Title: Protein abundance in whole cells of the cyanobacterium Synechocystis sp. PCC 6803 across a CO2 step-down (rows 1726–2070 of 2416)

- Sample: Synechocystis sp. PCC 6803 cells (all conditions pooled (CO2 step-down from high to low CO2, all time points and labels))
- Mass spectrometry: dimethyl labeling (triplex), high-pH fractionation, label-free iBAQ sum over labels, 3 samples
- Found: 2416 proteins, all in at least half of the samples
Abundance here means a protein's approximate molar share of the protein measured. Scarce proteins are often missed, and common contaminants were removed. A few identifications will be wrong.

1726. slr8015 – plasmid partitioning protein, ParA family; 13 ppm
1727. sll0499 – Sll0499 protein; 13 ppm
1728. slr2043 – zinc transport system substrate-binding protein; 13 ppm
1729. slr0615 – ATP-binding protein of ABC transporter; 13 ppm
1730. trmFO – Methylenetetrahydrofolate--tRNA-(uracil-5-)-methyltransferase TrmFO; 13 ppm
1731. slr0237 – glycogen operon protein GlgX homolog; 13 ppm
1732. sll0022 – unknown protein; 13 ppm
1733. sll1643 – 5-formyltetrahydrofolate cyclo-ligase; 13 ppm
1734. slr1809 – unknown protein; 13 ppm
1735. slr1816 – Slr1816 protein; 13 ppm
1736. slr0459 – Slr0459 protein; 13 ppm
1737. ackA – Acetate kinase; 13 ppm
1738. sll1025 – Sll1025 protein; 13 ppm
1739. ccmN – Carboxysome assembly protein CcmN; 13 ppm
1740. slr2081 – prephenate dehydrogenase; 13 ppm
1741. sll1475 – a part of phytochrome-like sensor histidine kinase gene (disrupted by insertion of IS); 13 ppm
1742. slr1125 – probable glucosyl transferase; 13 ppm
1743. slr0681 – probable sodium/calcium exchanger protein; 13 ppm
1744. sll5046 – unknown protein; 13 ppm, found in 2 of 3
1745. sll1107 – type IV pilus biogenesis protein PilI homolog; 12 ppm
1746. slr1113 – ATP-binding protein of ABC transporter; 12 ppm
1747. sll5061 – Sll5061 protein; 12 ppm
1748. slr1063 – probable glycosyltransferase; 12 ppm
1749. sll0406 – unknown protein; 12 ppm
1750. slr0351 – Slr0351 protein; 12 ppm
1751. sll1764 – unknown protein; 12 ppm
1752. sll1524 – Sll1524 protein; 12 ppm
1753. phrA – Deoxyribodipyrimidine photo-lyase; 12 ppm
1754. sll0441 – unknown protein; 12 ppm
1755. sll1555 – two-component hybrid sensor and regulator; 12 ppm
1756. ssr2066 – hypothetical protein; 12 ppm
1757. phoU – Phosphate-specific transport system accessory protein PhoU homolog; 12 ppm
1758. slr1762 – Slr1762 protein; 12 ppm
1759. slr1376 – Slr1376 protein; 12 ppm
1760. slr0984 – CDP-glucose 4,6-dehydratase; 12 ppm
1761. speA2 – Biosynthetic arginine decarboxylase 2; 12 ppm
1762. slr1143 – Slr1143 protein; 12 ppm
1763. slr1206 – Slr1206 protein; 12 ppm
1764. spoT – Probable guanosine-3',5'-bis(diphosphate) 3'-pyrophosphohydrolase; 12 ppm
1765. slr0915 – putative endonuclease [encoded in trnfM-intron: 2791054 - 2791708]; 12 ppm
1766. slr1901 – ATP-binding protein of ABC transporter; 12 ppm
1767. ssl1255 – UPF0175 protein ssl1255; 12 ppm
1768. slr0022 – Slr0022 protein; 12 ppm
1769. slr1812 – Slr1812 protein; 11 ppm
1770. slr0601 – unknown protein; 11 ppm, found in 2 of 3
1771. slr1414 – two-component sensor histidine kinase; 11 ppm
1772. sll0508 – unknown protein; 11 ppm
1773. sll1534 – probable glycosyltransferase; 11 ppm
1774. sll1138 – Sll1138 protein; 11 ppm
1775. sll1612 – folylpolyglutamate synthase; 11 ppm
1776. slr0890 – unknown protein; 11 ppm
1777. sll0198 – Sll0198 protein; 11 ppm
1778. trmD – tRNA (guanine-N(1)-)-methyltransferase; 11 ppm
1779. proB – Glutamate 5-kinase; 11 ppm
1780. slr1939 – unknown protein; 11 ppm
1781. murG – UDP-N-acetylglucosamine--N-acetylmuramyl-(pentapeptide) pyrophosphoryl-undecaprenol N-acetylglucosamine transferase; 11 ppm
1782. sll1971 – probable hexosyltransferase; 11 ppm
1783. sll0444 – unknown protein; 11 ppm
1784. secF – Protein translocase subunit SecF; 11 ppm
1785. ssr5106 – Ssr5106 protein; 11 ppm
1786. pyrC' – Probable dihydroorotase-like protein; 11 ppm
1787. slr1163 – unknown protein; 11 ppm
1788. sll0905 – Nucleoside triphosphate pyrophosphatase; 11 ppm
1789. slr7060 – Slr7060 protein; 11 ppm
1790. sll1831 – glycolate oxidase subunit, (Fe-S)protein; 11 ppm
1791. bioB – Biotin synthase; 11 ppm
1792. nnr – Bifunctional NAD(P)H-hydrate repair enzyme Nnr; 11 ppm
1793. slr0836 – dTDP-glucose 4,6-dehydratase; 11 ppm
1794. sll0484 – ATP-binding protein of ABC transporter; 11 ppm
1795. slr0482 – unknown protein; 11 ppm
1796. ssr2422 – Thylakoid membrane protein ssr2422; 11 ppm
1797. sll1005 – MazG protein homolog; 11 ppm
1798. nadB – L-aspartate oxidase; 11 ppm
1799. ssl7004 – probable plasmid stability protein; 11 ppm, found in 2 of 3
1800. sll0149 – Sll0149 protein; 11 ppm
1801. slr5111 – unknown protein; 11 ppm
1802. sll0071 – Sll0071 protein; 11 ppm
1803. sll0182 – Uncharacterized ABC transporter ATP-binding protein sll0182; 11 ppm
1804. slr0086 – similar to DnaK protein; 11 ppm
1805. sll1004 – Sll1004 protein; 11 ppm
1806. sll0298 – Sll0298 protein; 11 ppm
1807. slr0590 – Slr0590 protein; 11 ppm
1808. sll1541 – Apocarotenoid-15,15'-oxygenase; 11 ppm
1809. slr6042 – probable cation efflux system protein, czcB homolog; 11 ppm
1810. sll0174 – Sll0174 protein; 10 ppm
1811. slr0845 – Slr0845 protein; 10 ppm
1812. slr0401 – periplasmic polyamine-binding protein of ABC transporter; 10 ppm
1813. slr0666 – unknown protein; 10 ppm
1814. slr0882 – Slr0882 protein; 10 ppm
1815. cpcE – Phycocyanobilin lyase subunit alpha; 10 ppm
1816. glpD – Glycerol-3-phosphate dehydrogenase; 10 ppm
1817. slr0484 – two-component sensor histidine kinase; 10 ppm
1818. era – GTPase Era; 10 ppm
1819. sll1151 – unknown protein; 10 ppm
1820. slr0586 – Slr0586 protein; 10 ppm
1821. slr1070 – unknown protein; 10 ppm
1822. sll1424 – Sll1424 protein; 10 ppm
1823. sll1848 – putative acyltransferas; 10 ppm
1824. slr0953 – sucrose-phosphate phosphatase; 10 ppm
1825. slr0451 – putative helicase; 10 ppm
1826. slr0751 – TPR repeat-containing protein slr0751; 10 ppm
1827. ssr3532 – unknown protein; 9.9 ppm
1828. ssl8008 – Ssl8008 protein; 9.9 ppm
1829. slr0748 – Slr0748 protein; 9.9 ppm
1830. Norf7 – micro protein; 9.8 ppm, found in 2 of 3
1831. sll1072 – Sll1072 protein; 9.8 ppm, found in 2 of 3
1832. sll1900 – acetyltransferase; 9.8 ppm
1833. dspA – Drug sensory protein A; 9.7 ppm
1834. hypB – Hydrogenase maturation factor HypB; 9.7 ppm
1835. slr1450 – unknown protein; 9.7 ppm
1836. slr2015 – type 4 pilin-like protein, essential for motility; 9.7 ppm
1837. slr0341 – unknown protein; 9.7 ppm
1838. sll0638 – periplasmic protein, function unknown; 9.6 ppm
1839. slr1895 – Slr1895 protein; 9.6 ppm
1840. sll1395 – dTDP-6-deoxy-L-mannose-dehydrogenase; 9.6 ppm
1841. sll1049 – Sll1049 protein; 9.5 ppm
1842. sfsA – Sugar fermentation stimulation protein homolog; 9.4 ppm
1843. sll1732 – NADH dehydrogenase subunit 5 (involved in low CO2-inducible, high affinity CO2 uptake); 9.4 ppm
1844. slr0959 – Slr0959 protein; 9.3 ppm
1845. ribF – Bifunctional riboflavin kinase/FMN adenylyltransferase; 9.3 ppm
1846. mnmE – tRNA modification GTPase MnmE; 9.2 ppm
1847. sll0296 – Unidentified open reading frame; 9.2 ppm
1848. sll0649 – two-component response regulator OmpR subfamily; 9.2 ppm
1849. murB – UDP-N-acetylenolpyruvoylglucosamine reductase; 9.2 ppm
1850. dnaJ2 – Chaperone protein DnaJ 2; 9.1 ppm
1851. slr1383 – unknown protein; 9.1 ppm
1852. slr1019 – Uncharacterized isomerase slr1019; 9.1 ppm
1853. sll0564 – Sll0564 protein; 9 ppm
1854. queD – 6-carboxy-5,6,7,8-tetrahydropterin synthase; 9 ppm
1855. ssr1041 – Ssr1041 protein; 9 ppm, found in 2 of 3
1856. sll0284 – Sll0284 protein; 9 ppm
1857. mnmA – tRNA-specific 2-thiouridylase MnmA; 9 ppm
1858. sll1369 – putative peptidase; 9 ppm
1859. sll1714 – unknown protein; 9 ppm
1860. sll0547 – unknown protein; 9 ppm
1861. smf – Protein Smf; 8.9 ppm
1862. sll0482 – unknown protein; 8.9 ppm
1863. ureF – Urease accessory protein UreF; 8.9 ppm
1864. sll0833 – probable oligopeptides ABC transporter permease protein; 8.8 ppm
1865. sll0662 – 4Fe-4S type iron-sulfur protein; 8.8 ppm
1866. slr1927 – Slr1927 protein; 8.7 ppm
1867. rsmE – Ribosomal RNA small subunit methyltransferase E; 8.7 ppm
1868. sll1274 – Sll1274 protein; 8.7 ppm
1869. sll0088 – Sll0088 protein; 8.7 ppm, found in 2 of 3
1870. slr1072 – GDP-D-mannose dehydratase; 8.7 ppm
1871. slr0061 – unknown protein; 8.7 ppm, found in 2 of 3
1872. mutS – DNA mismatch repair protein MutS; 8.7 ppm
1873. ssr1552 – hypothetical protein; 8.6 ppm, found in 2 of 3
1874. queE – 7-carboxy-7-deazaguanine synthase; 8.6 ppm
1875. slr1117 – Slr1117 protein; 8.6 ppm
1876. crtB – 15-cis-phytoene synthase; 8.6 ppm
1877. slr1177 – Slr1177 protein; 8.6 ppm
1878. slr0594 – Slr0594 protein; 8.5 ppm
1879. slr1429 – Slr1429 protein; 8.5 ppm
1880. sll0574 – probable permease protein of lipopolysaccharide ABC transporter; 8.5 ppm
1881. sll7062 – unknown protein; 8.5 ppm
1882. sll0994 – Sll0994 protein; 8.5 ppm
1883. sll1459 – Putative 5'-nucleotidase alr3139; 8.5 ppm
1884. slr1440 – Slr1440 protein; 8.5 ppm
1885. sll1173 – Sll1173 protein; 8.5 ppm
1886. mutM – Formamidopyrimidine-DNA glycosylase; 8.5 ppm
1887. slr1230 – Universal stress protein Slr1230; 8.4 ppm
1888. slr9102 – unknown protein; 8.4 ppm
1889. sll1399 – Sll1399 protein; 8.3 ppm
1890. sll1247 – Uncharacterized protein sll1247; 8.2 ppm
1891. sll1698 – Sll1698 protein; 8.2 ppm, found in 2 of 3
1892. sll0412 – UPF0754 thylakoid membrane protein sll0412; 8.2 ppm
1893. slr1767 – Slr1767 protein; 8.2 ppm
1894. sll1934 – Sll1934 protein; 8.1 ppm
1895. sll1895 – Uncharacterized protein sll1895; 8.1 ppm
1896. slr1235 – Slr1235 protein; 8.1 ppm
1897. sll7066 – unknown protein; 8.1 ppm, found in 2 of 3
1898. sll0094 – two-component sensor histidine kinase; 8 ppm
1899. slr0580 – aluminum resistance protein homolog; 8 ppm
1900. sll0744 – Sll0744 protein; 8 ppm
1901. slr2060 – Slr2060 protein; 8 ppm
1902. sll0269 – Sll0269 protein; 8 ppm
1903. slr0895 – transcriptional regulator; 7.9 ppm
1904. sll1384 – similar to DnaJ protein; 7.9 ppm
1905. moaC/mobA – Molybdenum cofactor biosynthesis bifunctional protein; 7.9 ppm
1906. slr0088 – beta-carotene ketolase; 7.8 ppm
1907. sll0509 – similar to 5,5-P-1,P-4-tetraphosphate phosphorylase II; 7.8 ppm
1908. slr1395 – Slr1395 protein; 7.7 ppm
1909. lipA1 – Lipoyl synthase 1; 7.7 ppm
1910. sll0354 – Sll0354 protein; 7.7 ppm
1911. rnz – Ribonuclease Z; 7.7 ppm
1912. sll1265 – unknown protein; 7.6 ppm
1913. rnc2 – Ribonuclease 3 2; 7.6 ppm
1914. nadD – Probable nicotinate-nucleotide adenylyltransferase; 7.6 ppm
1915. slr7013 – Slr7013 protein; 7.5 ppm, found in 2 of 3
1916. sll1708 – two-component response regulator NarL subfamily; 7.5 ppm
1917. slr1073 – unknown protein; 7.5 ppm
1918. sll1870 – ATP-binding protein of ABC transporter; 7.5 ppm
1919. sll1160 – Sll1160 protein; 7.4 ppm
1920. spkF – Serine/threonine-protein kinase F; 7.4 ppm
1921. slr0734 – Slr0734 protein; 7.4 ppm
1922. ubiX – Flavin prenyltransferase UbiX; 7.3 ppm
1923. slr7096 – Slr7096 protein; 7.2 ppm
1924. slr2052 – Slr2052 protein; 7.2 ppm
1925. slr0534 – probable transglycosylase; 7.2 ppm
1926. slr1183 – Slr1183 protein; 7.2 ppm
1927. ssl3719 – hypothetical protein; 7.1 ppm, found in 2 of 3
1928. slr0120 – probable tRNA/rRNA methyltransferase; 7.1 ppm
1929. sll1878 – iron(III)-transport ATP-binding protein; 7.1 ppm
1930. slr1503 – Slr1503 protein; 7 ppm
1931. slr0505 – Slr0505 protein; 7 ppm
1932. rsmA – Ribosomal RNA small subunit methyltransferase A; 7 ppm
1933. ssl2648 – hypothetical protein; 7 ppm, found in 2 of 3
1934. sll1166 – Sll1166 protein; 7 ppm
1935. slr0881 – unknown protein; 7 ppm
1936. sll7033 – Sll7033 protein; 6.9 ppm
1937. slr0770 – Slr0770 protein; 6.9 ppm
1938. slr0589 – Slr0589 protein; 6.9 ppm, found in 2 of 3
1939. slr0617 – unknown protein; 6.9 ppm
1940. slr1870 – Slr1870 protein; 6.9 ppm
1941. ssr2201 – unknown protein; 6.9 ppm
1942. dfrA – Putative dihydroflavonol 4-reductase; 6.8 ppm
1943. sll0380 – probable glycosyltransferase; 6.8 ppm
1944. sll1041 – similar to sulfate transport ATP-binding protein CysA; 6.8 ppm
1945. sll0925 – Uncharacterized protein sll0925; 6.8 ppm
1946. slr1200 – urea transport system permease protein; 6.7 ppm
1947. ssr1238 – hypothetical protein; 6.7 ppm, found in 2 of 3
1948. rcp1 – Response regulator Rcp1; 6.6 ppm
1949. gloB – Hydroxyacylglutathione hydrolase; 6.6 ppm
1950. sll0325 – Sll0325 protein; 6.6 ppm
1951. slr0023 – unknown protein; 6.5 ppm, found in 2 of 3
1952. slr0081 – two-component response regulator OmpR subfamily; 6.5 ppm
1953. slr0112 – unknown protein; 6.5 ppm
1954. sll1673 – two-component response regulator; 6.5 ppm
1955. sll1651 – hypothetical protein; 6.5 ppm
1956. slr1077 – probable glycosyltransferase; 6.5 ppm
1957. slr7011 – unknown protein; 6.4 ppm
1958. slr0480 – hypothetical protein YCF46; 6.4 ppm
1959. slr2125 – Slr2125 protein; 6.3 ppm
1960. slr1065 – probable glycosyltransferase; 6.3 ppm
1961. fni – Isopentenyl-diphosphate delta-isomerase; 6.3 ppm
1962. slr1788 – unknown protein; 6.3 ppm
1963. slr0887 – Slr0887 protein; 6.3 ppm
1964. slr7061 – unknown protein; 6.2 ppm
1965. sll1959 – probable inositol monophosphatase; 6.2 ppm
1966. ssl2064 – hypothetical protein; 6.2 ppm, found in 2 of 3
1967. ggt – Glutathione hydrolase proenzyme; 6.2 ppm
1968. cbiC – Cobalt-precorrin-8 methylmutase; 6.1 ppm
1969. slr0688 – Slr0688 protein; 6.1 ppm
1970. sll1879 – Ycf55-like protein; 6.1 ppm
1971. slr1403 – unknown protein; 6 ppm
1972. slr0195 – Slr0195 protein; 6 ppm
1973. sll0005 – Uncharacterized protein sll0005; 6 ppm
1974. nhaS5 – Na(+)/H(+) antiporter NhaS5; 6 ppm
1975. slr1875 – Uncharacterized protein slr1875; 6 ppm
1976. slr0207 – gluconokinase; 6 ppm
1977. slr1393 – phytochrome-like protein, two-component sensor histidine kinase; 5.9 ppm
1978. sll0912 – ABC transporter ATP binding protein; 5.9 ppm
1979. truA – tRNA pseudouridine synthase A; 5.8 ppm
1980. slr1084 – unknown protein; 5.8 ppm
1981. sll1263 – Uncharacterized transporter sll1263; 5.8 ppm
1982. sll1469 – Sll1469 protein; 5.8 ppm
1983. slr5024 – Slr5024 protein; 5.8 ppm
1984. slr2017 – type 4 pilin-like protein, essential for motility; 5.7 ppm
1985. slr8016 – plasmid partitioning protein, ParB; 5.7 ppm
1986. slr0383 – Slr0383 protein; 5.7 ppm
1987. icfG – Protein IcfG; 5.6 ppm
1988. slr1674 – Slr1674 protein; 5.6 ppm
1989. slr1687 – Slr1687 protein; 5.6 ppm
1990. sll8002 – Sll8002 protein; 5.6 ppm
1991. sll1752 – Sll1752 protein; 5.6 ppm
1992. sll1563 – unknown protein; 5.6 ppm
1993. ggtA – Osmoprotective compounds uptake ATP-binding protein GgtA; 5.6 ppm
1994. sll0260 – UPF0053 protein sll0260; 5.6 ppm
1995. sll7031 – Sll7031 protein; 5.6 ppm, found in 2 of 3
1996. polA – DNA polymerase I; 5.5 ppm
1997. slr1545 – RNA polymerase ECF-type (group 3) sigma-E factor; 5.5 ppm
1998. sasA – Adaptive-response sensory kinase SasA; 5.5 ppm
1999. slr0468 – unknown protein; 5.5 ppm
2000. sll1766 – Uncharacterized protein sll1766; 5.5 ppm
2001. slr1912 – putative PP2C-type protein phosphatase; 5.5 ppm
2002. ligA – DNA ligase; 5.4 ppm
2003. sll0703 – unknown protein; 5.4 ppm
2004. pfkA2 – ATP-dependent 6-phosphofructokinase 2; 5.4 ppm
2005. sll1276 – ATP-binding protein of ABC transporter; 5.4 ppm
2006. slr0329 – glucokinase; 5.4 ppm
2007. slr1081 – Slr1081 protein; 5.4 ppm
2008. sll1225 – unknown protein; 5.3 ppm, found in 2 of 3
2009. slr1142 – Slr1142 protein; 5.3 ppm
2010. sll1730 – unknown protein; 5.3 ppm
2011. slr1880 – Slr1880 protein; 5.3 ppm
2012. slr1398 – unknown protein; 5.3 ppm
2013. slr0491 – Slr0491 protein; 5.3 ppm
2014. slr0377 – unknown protein; 5.2 ppm
2015. slr1799 – Slr1799 protein; 5.2 ppm
2016. slr0121 – Slr0121 protein; 5.2 ppm
2017. slr2019 – ATP-binding protein of ABC transporter; 5.2 ppm
2018. slr1114 – Slr1114 protein; 5.2 ppm
2019. slr2127 – Slr2127 protein; 5.2 ppm
2020. slr0689 – Slr0689 protein; 5.2 ppm
2021. nrdA – Ribonucleoside-diphosphate reductase subunit alpha; 5.2 ppm
2022. slr1085 – probable glycosyltransferase; 5.2 ppm
2023. menC – o-succinylbenzoate synthase; 5.1 ppm
2024. rbpA – Putative RNA-binding protein RbpA; 5.1 ppm, found in 2 of 3
2025. sll0309 – unknown protein; 5.1 ppm
2026. cmpR – HTH-type transcriptional activator CmpR; 5.1 ppm
2027. slr5127 – unknown protein; 5.1 ppm
2028. slr2082 – cytochrome c oxidase subunit I; 5.1 ppm
2029. desA – sn-1 oleoyl-lipid 12-desaturase; 5 ppm
2030. sll0488 – Sll0488 protein; 5 ppm
2031. sll5048 – probable glycosyltransferase; 5 ppm
2032. ndhD2 – NAD(P)H-quinone oxidoreductase chain 4-2; 5 ppm, found in 2 of 3
2033. sll0549 – Sll0549 protein; 5 ppm
2034. sll0867 – Sll0867 protein; 5 ppm
2035. cph2 – Phytochrome-like protein cph2; 4.9 ppm
2036. slr1599 – Slr1599 protein; 4.9 ppm, found in 2 of 3
2037. slr1636 – unknown protein; 4.9 ppm
2038. slr1657 – PleD gene product; 4.9 ppm
2039. slr0862 – probable sugar kinase; 4.9 ppm
2040. slr0842 – Slr0842 protein; 4.8 ppm
2041. slr0822 – cation-transporting P-type ATPase PacL; 4.8 ppm
2042. sll1084 – Sll1084 protein; 4.8 ppm
2043. hslO – 33 kDa chaperonin; 4.8 ppm
2044. rlmN – Probable dual-specificity RNA methyltransferase RlmN; 4.8 ppm
2045. slr0421 – unknown protein; 4.8 ppm, found in 2 of 3
2046. slr1583 – Slr1583 protein; 4.7 ppm
2047. sll1531 – unknown protein; 4.7 ppm
2048. uvrB – UvrABC system protein B; 4.7 ppm
2049. slr0853 – ribosomal-protein-alanine acetyltransferase; 4.7 ppm
2050. slr7099 – unknown protein; 4.6 ppm
2051. sll0505 – hypothetical protein; 4.6 ppm
2052. sll1687 – unknown protein; 4.6 ppm
2053. yefM – Antitoxin YefM; 4.6 ppm, found in 2 of 3
2054. sll0337 – phosphate sensor, two-component sensor histidine kinase; 4.6 ppm
2055. ribD – Riboflavin biosynthesis protein RibD; 4.6 ppm
2056. sll0055 – processing protease; 4.5 ppm
2057. mnmG – tRNA uridine 5-carboxymethylaminomethyl modification enzyme MnmG; 4.5 ppm
2058. slr1563 – Probable ketoamine kinase slr1563; 4.5 ppm
2059. cysE – Serine acetyltransferase; 4.5 ppm
2060. slr2099 – two-component hybrid sensor and regulator; 4.5 ppm
2061. sll0572 – Sll0572 protein; 4.5 ppm
2062. slr1673 – Uncharacterized tRNA/rRNA methyltransferase slr1673; 4.5 ppm
2063. ssl1792 – Ssl1792 protein; 4.5 ppm
2064. sll1462 – putative hydrogenase expression/formation protein HypE; 4.5 ppm
2065. sll0992 – putative esterase; 4.5 ppm
2066. sll0709 – putative endonuclease; 4.4 ppm
2067. slr1095 – Slr1095 protein; 4.4 ppm
2068. slr0245 – Uncharacterized protein slr0245; 4.4 ppm
2069. murI – Glutamate racemase; 4.4 ppm
2070. sll0312 – probable oligopeptides ABC transporter permease protein; 4.4 ppm